mxa – Interferon-induced GTP-binding protein MxA, Danio rerio

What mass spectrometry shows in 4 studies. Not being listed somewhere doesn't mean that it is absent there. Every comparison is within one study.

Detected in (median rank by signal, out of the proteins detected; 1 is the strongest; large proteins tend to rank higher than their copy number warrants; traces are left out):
  sperm | #450 of 4700 (1 study)
  retina | #780 of 1300 (1 study)
  PAC2 cells | #1900 of 6400 (1 study)
  atrium | #3400 of 5300 (1 study)
  ventricle | #3400 of 5000 (1 study)

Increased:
  zebrafish PAC2 embryonic cell line cultured cells | day 14 (stationary phase) vs day 8 (exponential phase) | 1.7-fold (n=4)